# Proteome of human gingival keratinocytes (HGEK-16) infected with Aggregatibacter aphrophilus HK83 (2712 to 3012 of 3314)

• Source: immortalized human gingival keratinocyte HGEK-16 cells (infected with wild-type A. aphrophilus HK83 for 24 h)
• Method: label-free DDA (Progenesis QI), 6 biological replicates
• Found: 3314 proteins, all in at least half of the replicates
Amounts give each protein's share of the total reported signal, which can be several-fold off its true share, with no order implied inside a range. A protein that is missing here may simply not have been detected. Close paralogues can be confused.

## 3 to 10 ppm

| gene | name | organism |
| --- | --- | --- |
| AARS2 | Alanine--tRNA ligase, mitochondrial | Homo sapiens |
| ABCF3 | ATP-binding cassette sub-family F member 3 | Homo sapiens |
| ACBD5 | Acyl-CoA-binding domain-containing protein 5 | Homo sapiens |
| ackA | Acetate kinase | Aggregatibacter aphrophilus |
| ACT75_00060 | Ferritin | Aggregatibacter aphrophilus |
| ACT75_00540 | DNA-binding protein | Aggregatibacter aphrophilus |
| ACT75_01760 | Uncharacterized protein | Aggregatibacter aphrophilus |
| ACT75_03340 | Superoxide dismutase | Aggregatibacter aphrophilus |
| ACT75_09845 | Thiamine ABC transporter substrate-binding protein | Aggregatibacter aphrophilus |
| ADAM17 | Disintegrin and metalloproteinase domain-containing protein 17 | Homo sapiens |
| ADD1 | Alpha-adducin | Homo sapiens |
| ADJ80_02910 | Chemotaxis protein | Aggregatibacter aphrophilus |
| ADJ80_06795 | Uncharacterized conserved protein | Aggregatibacter aphrophilus |
| ADJ80_11075 | Phospholipid-binding protein MlaC | Aggregatibacter aphrophilus |
| AGRN | Agrin | Homo sapiens |
| ANKHD1 | Ankyrin repeat and KH domain-containing protein 1 | Homo sapiens |
| AP1S1 | AP-1 complex subunit sigma-1A | Homo sapiens |
| ARHGEF18 | Rho guanine nucleotide exchange factor 18 | Homo sapiens |
| ASCC3 | Activating signal cointegrator 1 complex subunit 3 | Homo sapiens |
| ATG5 | Autophagy protein 5 | Homo sapiens |
| ATP13A1 | Endoplasmic reticulum transmembrane helix translocase | Homo sapiens |
| ATP2C1 | Calcium-transporting ATPase type 2C member 1 | Homo sapiens |
| B4GALT1 | Beta-1,4-galactosyltransferase 1 | Homo sapiens |
| BCAT2 | Branched-chain-amino-acid aminotransferase, mitochondrial | Homo sapiens |
| BET1 | BET1 homolog | Homo sapiens |
| BMS1 | Ribosome biogenesis protein BMS1 homolog | Homo sapiens |
| BRCC3 | Lys-63-specific deubiquitinase BRCC36 | Homo sapiens |
| BRD4 | Bromodomain-containing protein 4 | Homo sapiens |
| BRIX1 | Ribosome biogenesis protein BRX1 homolog | Homo sapiens |
| BYSL | Bystin | Homo sapiens |
| CALCOCO2 | Calcium-binding and coiled-coil domain-containing protein 2 | Homo sapiens |
| CAMSAP2 | Calmodulin-regulated spectrin-associated protein 2 | Homo sapiens |
| CASP14 | Caspase-14 | Homo sapiens |
| CASP8 | Caspase-8 | Homo sapiens |
| CBL | E3 ubiquitin-protein ligase CBL | Homo sapiens |
| CCDC86 | Coiled-coil domain-containing protein 86 | Homo sapiens |
| CD276 | CD276 antigen | Homo sapiens |
| CD97 | CD97 antigen | Homo sapiens |
| CDK11A/CDK11B | Cyclin-dependent kinase 11A | Homo sapiens |
| CDK12 | Cyclin-dependent kinase 12 | Homo sapiens |
| CDK2 | Cyclin-dependent kinase 2 | Homo sapiens |
| CDSN | Corneodesmosin | Homo sapiens |
| CEP170B | Centrosomal protein of 170 kDa protein B | Homo sapiens |
| CES2 | Cocaine esterase | Homo sapiens |
| CETN2 | Centrin-2 | Homo sapiens |
| CKAP2 | Cytoskeleton-associated protein 2 | Homo sapiens |
| CLPTM1L | Lipid scramblase CLPTM1L | Homo sapiens |
| CMSS1 | Protein CMSS1 | Homo sapiens |
| COG7 | Conserved oligomeric Golgi complex subunit 7 | Homo sapiens |
| COMMD2 | COMM domain-containing protein 2 | Homo sapiens |
| COMMD9 | COMM domain-containing protein 9 | Homo sapiens |
| CORO2A | Coronin-2A | Homo sapiens |
| CRLF3 | Cytokine receptor-like factor 3 | Homo sapiens |
| CRYAB | Alpha-crystallin B chain | Homo sapiens |
| CST3 | Cystatin-C | Homo sapiens |
| CTR9 | RNA polymerase-associated protein CTR9 homolog | Homo sapiens |
| CUL1 | Cullin-1 | Homo sapiens |
| CUL4B | Cullin-4B | Homo sapiens |
| CUL5 | Cullin-5 | Homo sapiens |
| CWC27 | Spliceosome-associated protein CWC27 homolog | Homo sapiens |
| CYP2S1 | Cytochrome P450 2S1 | Homo sapiens |
| CYP51A1 | Lanosterol 14-alpha demethylase | Homo sapiens |
| dapA | 4-hydroxy-tetrahydrodipicolinate synthase | Aggregatibacter aphrophilus |
| DDX10 | Probable ATP-dependent RNA helicase DDX10 | Homo sapiens |
| DDX50 | ATP-dependent RNA helicase DDX50 | Homo sapiens |
| DDX56 | Probable ATP-dependent RNA helicase DDX56 | Homo sapiens |
| DDX60 | Probable ATP-dependent RNA helicase DDX60 | Homo sapiens |
| deoD | Purine nucleoside phosphorylase DeoD-type | Aggregatibacter aphrophilus |
| DHX36 | ATP-dependent DNA/RNA helicase DHX36 | Homo sapiens |
| DNAJB12 | DnaJ homolog subfamily B member 12 | Homo sapiens |
| DNAJC10 | DnaJ homolog subfamily C member 10 | Homo sapiens |
| DOCK9 | Dedicator of cytokinesis protein 9 | Homo sapiens |
| DPP7 | Dipeptidyl peptidase 2 | Homo sapiens |
| DSC3 | Desmocollin-3 | Homo sapiens |
| DTX3L | E3 ubiquitin-protein ligase DTX3L | Homo sapiens |
| E9PSI1 | Transmembrane 9 superfamily member | Homo sapiens |
| ECM1 | Extracellular matrix protein 1 | Homo sapiens |
| EIF2B4 | Translation initiation factor eIF2B subunit delta | Homo sapiens |
| ELMO3 | Engulfment and cell motility protein 3 | Homo sapiens |
| EMG1 | Ribosomal RNA small subunit methyltransferase NEP1 | Homo sapiens |
| ERGIC3 | Endoplasmic reticulum-Golgi intermediate compartment protein 3 | Homo sapiens |
| EXOC1 | Exocyst complex component 1 | Homo sapiens |
| EXOC5 | Exocyst complex component 5 | Homo sapiens |
| FADD | FAS-associated death domain protein | Homo sapiens |
| FAHD2A | Oxaloacetate tautomerase FAHD2A, mitochondrial | Homo sapiens |
| FAM210A | Protein FAM210A | Homo sapiens |
| FAM45A | Protein FAM45A | Homo sapiens |
| FAM83G | Protein FAM83G | Homo sapiens |
| FAR1 | Fatty acyl-CoA reductase 1 | Homo sapiens |
| FBXL18 | F-box/LRR-repeat protein 18 | Homo sapiens |
| FERMT2 | Fermitin family homolog 2 | Homo sapiens |
| FHOD1 | FH1/FH2 domain-containing protein 1 | Homo sapiens |
| FLG | Filaggrin | Homo sapiens |
| FLOT1 | Flotillin-1 | Homo sapiens |
| FRYL | Protein furry homolog-like | Homo sapiens |
| ftsZ | Cell division protein FtsZ | Aggregatibacter aphrophilus |
| GALNT3 | Polypeptide N-acetylgalactosaminyltransferase 3 | Homo sapiens |
| GATAD2A | Transcriptional repressor p66-alpha | Homo sapiens |
| GCDH | Glutaryl-CoA dehydrogenase, mitochondrial | Homo sapiens |
| GEMIN4 | Gem-associated protein 4 | Homo sapiens |
| GGPS1 | Geranylgeranyl pyrophosphate synthase | Homo sapiens |
| GIT2 | ARF GTPase-activating protein GIT2 | Homo sapiens |
| glgC | Glucose-1-phosphate adenylyltransferase | Aggregatibacter aphrophilus |
| GNL2 | Nucleolar GTP-binding protein 2 | Homo sapiens |
| GNL3 | Guanine nucleotide-binding protein-like 3 | Homo sapiens |
| GOLGA3 | Golgin subfamily A member 3 | Homo sapiens |
| GPATCH4 | G patch domain-containing protein 4 | Homo sapiens |
| GPATCH8 | G patch domain-containing protein 8 | Homo sapiens |
| GRN | Progranulin | Homo sapiens |
| groEL | 60 kDa chaperonin | Aggregatibacter aphrophilus |
| GSTT2/GSTT2B | Glutathione S-transferase theta-2 | Homo sapiens |
| GSTZ1 | Maleylacetoacetate isomerase | Homo sapiens |
| GTF2B | Transcription initiation factor IIB | Homo sapiens |
| GTF2F2 | General transcription factor IIF subunit 2 | Homo sapiens |
| GTF3C5 | General transcription factor 3C polypeptide 5 | Homo sapiens |
| HAX1 | HCLS1-associated protein X-1 | Homo sapiens |
| HIP1R | Huntingtin-interacting protein 1-related protein | Homo sapiens |
| HLA-F | HLA class I histocompatibility antigen, alpha chain F | Homo sapiens |
| HMBS | Porphobilinogen deaminase | Homo sapiens |
| HMPREF9335_01673 | Iron-utilization periplasmic protein | Aggregatibacter aphrophilus |
| HPRT1/PRTFDC1 | Hypoxanthine-guanine phosphoribosyltransferase | Homo sapiens |
| HRAS | GTPase HRas | Homo sapiens |
| HSD17B8 | (3R)-3-hydroxyacyl-CoA dehydrogenase | Homo sapiens |
| HSPA14 | Heat shock 70 kDa protein 14 | Homo sapiens |
| IFIH1 | Interferon-induced helicase C domain-containing protein 1 | Homo sapiens |
| IMPDH1 | Inosine-5'-monophosphate dehydrogenase 1 | Homo sapiens |
| INIP | SOSS complex subunit C | Homo sapiens |
| ISCU | Iron-sulfur cluster assembly enzyme ISCU | Homo sapiens |
| KCTD5 | BTB/POZ domain-containing protein KCTD5 | Homo sapiens |
| KDELC1 | KDEL motif-containing protein 1 | Homo sapiens |
| KDM1A | Lysine-specific histone demethylase 1A | Homo sapiens |
| KIAA2013 | Uncharacterized protein KIAA2013 | Homo sapiens |
| KIF4A/KIF4B | Chromosome-associated kinesin KIF4A | Homo sapiens |
| KIFC1 | Kinesin-like protein KIFC1 | Homo sapiens |
| KLC2 | Kinesin light chain 2 | Homo sapiens |
| KRR1 | KRR1 small subunit processome component homolog | Homo sapiens |
| KRT72 | Keratin, type II cytoskeletal 72 | Homo sapiens |
| LAMA5 | Laminin subunit alpha-5 | Homo sapiens |
| LARP4 | La-related protein 4 | Homo sapiens |
| LAS1L | Ribosomal biogenesis protein LAS1L | Homo sapiens |
| LIG3 | DNA ligase 3 | Homo sapiens |
| LRRC1 | Leucine-rich repeat-containing protein 1 | Homo sapiens |
| LRRFIP2 | Leucine-rich repeat flightless-interacting protein 2 | Homo sapiens |
| LYN | Tyrosine-protein kinase Lyn | Homo sapiens |
| LYZ | Lysozyme C | Homo sapiens |
| MAD1L1 | Mitotic spindle assembly checkpoint protein MAD1 | Homo sapiens |
| MAD2L1 | Mitotic spindle assembly checkpoint protein MAD2A | Homo sapiens |
| MAN2A1 | Alpha-mannosidase 2 | Homo sapiens |
| MAPKAPK2/MAPKAPK3 | MAP kinase-activated protein kinase 2 | Homo sapiens |
| MBP | Myelin basic protein | Homo sapiens |
| MEPCE | 7SK snRNA methylphosphate capping enzyme | Homo sapiens |
| MIPEP | Mitochondrial intermediate peptidase | Homo sapiens |
| MORF4L1 | Mortality factor 4-like protein 1 | Homo sapiens |
| MPHOSPH10 | U3 small nucleolar ribonucleoprotein protein MPP10 | Homo sapiens |
| MRPL11 | Large ribosomal subunit protein uL11m | Homo sapiens |
| MRPL28 | Large ribosomal subunit protein bL28m | Homo sapiens |
| MRPL3 | Large ribosomal subunit protein uL3m | Homo sapiens |
| MRPL55 | Large ribosomal subunit protein mL55 | Homo sapiens |
| MRPS35 | Small ribosomal subunit protein mS35 | Homo sapiens |
| MRPS5 | Small ribosomal subunit protein uS5m | Homo sapiens |
| MRPS9 | Small ribosomal subunit protein uS9m | Homo sapiens |
| MRRF | Ribosome-recycling factor, mitochondrial | Homo sapiens |
| MTMR6 | Phosphatidylinositol-3,5-bisphosphate 3-phosphatase MTMR6 | Homo sapiens |
| NBR1 | Next to BRCA1 gene 1 protein | Homo sapiens |
| NCOA5 | Nuclear receptor coactivator 5 | Homo sapiens |
| NDFIP2 | NEDD4 family-interacting protein 2 | Homo sapiens |
| NDUFB5 | NADH dehydrogenase [ubiquinone] 1 beta subcomplex subunit 5, mitochondrial | Homo sapiens |
| NEDD4L | E3 ubiquitin-protein ligase NEDD4-like | Homo sapiens |
| NFS1 | Cysteine desulfurase | Homo sapiens |
| NFYC | Nuclear transcription factor Y subunit gamma | Homo sapiens |
| NLE1 | Notchless protein homolog 1 | Homo sapiens |
| NMNAT1 | Nicotinamide/nicotinic acid mononucleotide adenylyltransferase 1 | Homo sapiens |
| NOL6 | Nucleolar protein 6 | Homo sapiens |
| NSA2 | Ribosome biogenesis protein NSA2 homolog | Homo sapiens |
| NUDT15 | Nucleotide triphosphate diphosphatase NUDT15 | Homo sapiens |
| NUDT16L1 | Tudor-interacting repair regulator protein | Homo sapiens |
| NXT1/NXT2 | NTF2-related export protein 1 | Homo sapiens |
| OGT | UDP-N-acetylglucosamine--peptide N-acetylglucosaminyltransferase 110 kDa subunit | Homo sapiens |
| PCBP3 | Poly(rC)-binding protein 3 | Homo sapiens |
| pckA | Phosphoenolpyruvate carboxykinase (ATP) | Aggregatibacter aphrophilus |
| PCYT2 | Ethanolamine-phosphate cytidylyltransferase | Homo sapiens |
| PELO | Protein pelota homolog | Homo sapiens |
| PHF5A | PHD finger-like domain-containing protein 5A | Homo sapiens |
| PHLDB1 | Pleckstrin homology-like domain family B member 1 | Homo sapiens |
| PISD | Phosphatidylserine decarboxylase proenzyme, mitochondrial | Homo sapiens |
| PNKP | Bifunctional polynucleotide phosphatase/kinase | Homo sapiens |
| POU2F1/POU2F3 | POU domain, class 2, transcription factor 1 | Homo sapiens |
| PPFIBP1 | Liprin-beta-1 | Homo sapiens |
| PPIG | Peptidyl-prolyl cis-trans isomerase G | Homo sapiens |
| PPIL4 | Peptidyl-prolyl cis-trans isomerase-like 4 | Homo sapiens |
| PPM1A | Protein phosphatase 1A | Homo sapiens |
| PPP2R5D | Serine/threonine-protein phosphatase 2A 56 kDa regulatory subunit delta isoform | Homo sapiens |
| PPP4R2 | Serine/threonine-protein phosphatase 4 regulatory subunit 2 | Homo sapiens |
| PPP4R3A | Serine/threonine-protein phosphatase 4 regulatory subunit 3A | Homo sapiens |
| PPWD1 | Peptidylprolyl isomerase domain and WD repeat-containing protein 1 | Homo sapiens |
| PRKACA/PRKACB | cAMP-dependent protein kinase catalytic subunit alpha | Homo sapiens |
| PRKAG1 | 5'-AMP-activated protein kinase subunit gamma-1 | Homo sapiens |
| PRMT3 | Protein arginine N-methyltransferase 3 | Homo sapiens |
| PSME4 | Proteasome activator complex subunit 4 | Homo sapiens |
| ptsH | HPr family phosphocarrier protein | Aggregatibacter aphrophilus |
| PUS7 | Pseudouridylate synthase 7 homolog | Homo sapiens |
| PXDN | Peroxidasin homolog | Homo sapiens |
| PYCR3 | Pyrroline-5-carboxylate reductase 3 | Homo sapiens |
| RAB38 | Ras-related protein Rab-38 | Homo sapiens |
| RAB43/ARHGEF17 | Ras-related protein Rab-43 | Homo sapiens |
| RAB8B | Ras-related protein Rab-8B | Homo sapiens |
| RABEP2 | Rab GTPase-binding effector protein 2 | Homo sapiens |
| RACGAP1 | Rac GTPase-activating protein 1 | Homo sapiens |
| RAD21 | Double-strand-break repair protein rad21 homolog | Homo sapiens |
| RAI14 | Ankycorbin | Homo sapiens |
| RAMAC | RNA guanine-N7 methyltransferase activating subunit | Homo sapiens |
| RBBP6 | E3 ubiquitin-protein ligase RBBP6 | Homo sapiens |
| RBM22 | Pre-mRNA-splicing factor RBM22 | Homo sapiens |
| RBMXL1 | RNA binding motif protein, X-linked-like-1 | Homo sapiens |
| RBX1 | E3 ubiquitin-protein ligase RBX1 | Homo sapiens |
| RDH14 | Retinol dehydrogenase 14 | Homo sapiens |
| RETREG3 | Reticulophagy regulator 3 | Homo sapiens |
| RETSAT | All-trans-retinol 13,14-reductase | Homo sapiens |
| RHOB | Rho-related GTP-binding protein RhoB | Homo sapiens |
| RIOK1 | Serine/threonine-protein kinase RIO1 | Homo sapiens |
| RNF126 | E3 ubiquitin-protein ligase RNF126 | Homo sapiens |
| RNF20 | E3 ubiquitin-protein ligase BRE1A | Homo sapiens |
| rplB | 50S ribosomal protein L2 | Aggregatibacter aphrophilus |
| rplF | 50S ribosomal protein L6 | Aggregatibacter aphrophilus |
| rplN | 50S ribosomal protein L14 | Aggregatibacter aphrophilus |
| rplO | 50S ribosomal protein L15 | Aggregatibacter aphrophilus |
| rpsB | 30S ribosomal protein S2 | Aggregatibacter aphrophilus |
| rpsT | 30S ribosomal protein S20 | Aggregatibacter aphrophilus |
| RRAGA | Ras-related GTP-binding protein A | Homo sapiens |
| RRAGC | Ras-related GTP-binding protein C | Homo sapiens |
| RTCA | RNA 3'-terminal phosphate cyclase | Homo sapiens |
| RUFY1 | RUN and FYVE domain-containing protein 1 | Homo sapiens |
| SAAL1 | Protein SAAL1 | Homo sapiens |
| SAFB2 | Scaffold attachment factor B2 | Homo sapiens |
| SART1 | U4/U6.U5 tri-snRNP-associated protein 1 | Homo sapiens |
| SCC1398_0204545 | Phosphate acetyltransferase | Aggregatibacter aphrophilus |
| SCRIB | Protein scribble homolog | Homo sapiens |
| SDAD1 | Protein SDA1 homolog | Homo sapiens |
| SEMG1 | Semenogelin-1 | Homo sapiens |
| seqA | Negative modulator of initiation of replication | Aggregatibacter aphrophilus |
| SERINC1 | Serine incorporator 1 | Homo sapiens |
| SF3A2 | Splicing factor 3A subunit 2 | Homo sapiens |
| SGPL1 | Sphingosine-1-phosphate lyase 1 | Homo sapiens |
| SH3PXD2B | SH3 and PX domain-containing protein 2B | Homo sapiens |
| SLAIN2 | SLAIN motif-containing protein 2 | Homo sapiens |
| SLC12A4 | Solute carrier family 12 member 4 | Homo sapiens |
| SLC22A5 | Solute carrier family 22 member 5 | Homo sapiens |
| SLC39A10 | Zinc transporter ZIP10 | Homo sapiens |
| SLC4A7 | Sodium bicarbonate cotransporter 3 | Homo sapiens |
| SMARCC1 | SWI/SNF complex subunit SMARCC1 | Homo sapiens |
| SNX18 | Sorting nexin-18 | Homo sapiens |
| SNX4 | Sorting nexin-4 | Homo sapiens |
| SRPK2 | SRSF protein kinase 2 | Homo sapiens |
| STARD10 | START domain-containing protein 10 | Homo sapiens |
| STIM1 | Stromal interaction molecule 1 | Homo sapiens |
| STRN3 | Striatin-3 | Homo sapiens |
| STX8 | Syntaxin-8 | Homo sapiens |
| STXBP3 | Syntaxin-binding protein 3 | Homo sapiens |
| SUN1 | SUN domain-containing protein 1 | Homo sapiens |
| TAOK3 | Serine/threonine-protein kinase TAO3 | Homo sapiens |
| TARS2 | Threonine--tRNA ligase, mitochondrial | Homo sapiens |
| TAX1BP1 | Tax1-binding protein 1 | Homo sapiens |
| TBC1D15 | TBC1 domain family member 15 | Homo sapiens |
| TBC1D5 | TBC1 domain family member 5 | Homo sapiens |
| TCIRG1 | V-type proton ATPase 116 kDa subunit a 3 | Homo sapiens |
| TFIP11 | Tuftelin-interacting protein 11 | Homo sapiens |
| THOC1 | THO complex subunit 1 | Homo sapiens |
| THOC5 | THO complex subunit 5 | Homo sapiens |
| THOC6 | THO complex subunit 6 | Homo sapiens |
| THYN1 | Thymocyte nuclear protein 1 | Homo sapiens |
| TJAP1 | Tight junction-associated protein 1 | Homo sapiens |
| TLN2 | Talin-2 | Homo sapiens |
| TMED5 | Transmembrane emp24 domain-containing protein 5 | Homo sapiens |
| TP53BP1 | TP53-binding protein 1 | Homo sapiens |
| tpiA | Triosephosphate isomerase | Aggregatibacter aphrophilus |
| TPX2 | Targeting protein for Xklp2 | Homo sapiens |
| TRIP4 | Activating signal cointegrator 1 | Homo sapiens |
| TRMT1L | tRNA (guanine(27)-N(2))-dimethyltransferase | Homo sapiens |
| TRMT5 | tRNA (guanine(37)-N(1))-methyltransferase | Homo sapiens |
| TSC22D4 | TSC22 domain family protein 4 | Homo sapiens |
| tsf | Elongation factor Ts | Aggregatibacter aphrophilus |
| TSNAX | Translin-associated protein X | Homo sapiens |
| TTC37 | Tetratricopeptide repeat protein 37 | Homo sapiens |
| TUFT1 | Tuftelin | Homo sapiens |
| UFSP2 | Ufm1-specific protease 2 | Homo sapiens |
| UQCRH | Cytochrome b-c1 complex subunit 6, mitochondrial | Homo sapiens |
| uraH | 5-hydroxyisourate hydrolase | Aggregatibacter aphrophilus |
| VAC14 | Protein VAC14 homolog | Homo sapiens |
| VIRMA | Protein virilizer homolog | Homo sapiens |
| VSNL1 | Visinin-like protein 1 | Homo sapiens |
| WASF2 | Actin-binding protein WASF2 | Homo sapiens |
| WASH6P | WAS protein family homolog 6 | Homo sapiens |
| WDR33 | pre-mRNA 3' end processing protein WDR33 | Homo sapiens |
| WDR55 | WD repeat-containing protein 55 | Homo sapiens |
| WDR74 | WD repeat-containing protein 74 | Homo sapiens |
| WNK1 | Serine/threonine-protein kinase WNK1 | Homo sapiens |
| XAB2 | Pre-mRNA-splicing factor SYF1 | Homo sapiens |
| ZC3H14 | Zinc finger CCCH domain-containing protein 14 | Homo sapiens |
| ZGPAT | Zinc finger CCCH-type with G patch domain-containing protein | Homo sapiens |
| ZNF598 | E3 ubiquitin-protein ligase ZNF598 | Homo sapiens |
| ZNF622 | Cytoplasmic 60S subunit biogenesis factor ZNF622 | Homo sapiens |